Title: Rattus norvegicus Hspa1a, Heat shock 70 kDa protein 1A

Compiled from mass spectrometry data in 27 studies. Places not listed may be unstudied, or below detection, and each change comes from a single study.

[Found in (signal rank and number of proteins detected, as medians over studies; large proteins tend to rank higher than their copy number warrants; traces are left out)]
lung  no. 120 of 7600 (2 studies, 21 to 210)
prostate  no. 120 of 3900 (1 study)
skeletal muscle  no. 190 of 3400 (1 study)
plantaris muscle  no. 250 of 1100 (1 study)
bronchoalveolar lavage fluid  no. 300 of 1100 (1 study)
heart  no. 620 of 4400 (5 studies, 470 to 1900)
PC12 cells  no. 620 of 3700 (2 studies, 26 to 1200)
thymus  no. 640 of 3800 (1 study)
skin  no. 290 of 780 (1 study)
cardiomyocytes  no. 650 of 3500 (2 studies, 460 to 830)
neurointermediate lobe of pituitary  no. 1300 of 7400 (2 studies, 920 to 1700)
cerebrospinal fluid  no. 550 of 990 (1 study)
Sertoli cells  no. 1200 of 4400 (1 study)
atrial cardiomyocytes  no. 1400 of 4400 (1 study)
kidney tubules  no. 1600 of 5900 (1 study)
glomerulus  no. 1700 of 6200 (1 study)
primitive heart tube  no. 1800 of 7100 (1 study)
lateral septum  no. 1600 of 3800 (1 study)
heart primordium  no. 3000 of 7200 (1 study)
cerebral cortex  no. 2500 of 3900 (1 study)

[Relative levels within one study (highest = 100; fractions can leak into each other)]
skeletal muscle 100, lung 61, testis 34, kidney 32

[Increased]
right cerebral cortex of adult rats | MCAO with 1 day reperfusion vs sham | 3.6-fold (n=4)
right cerebral cortex of adult rats | MCAO with 7 days reperfusion vs sham | 2.1-fold (n=4)
left ventricular myocardium of adult male Sprague-Dawley rats | 4 h after 13.5 min ischemia-reperfusion vs early time point, without preconditioning | 2.7-fold (n=8)

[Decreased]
liver of rats | ZSF1 obese HFpEF vs WKY control | 1.8-fold (n=5)

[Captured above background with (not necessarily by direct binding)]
RFP-Trap pull-downs from neonatal rat ventricular myocytes | PDE3A1-mCherry pull-down vs mCherry alone | 9.5-fold (n=3)
RFP-Trap pull-downs from neonatal rat ventricular myocytes | PDE3A2-mCherry pull-down vs mCherry alone | 5.3-fold (n=3)

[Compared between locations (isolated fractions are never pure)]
Rattus norvegicus | lung vs kidney | 1.8-fold higher (n=4)
Rattus norvegicus | leg muscle vs kidney | 3.4-fold higher (n=4)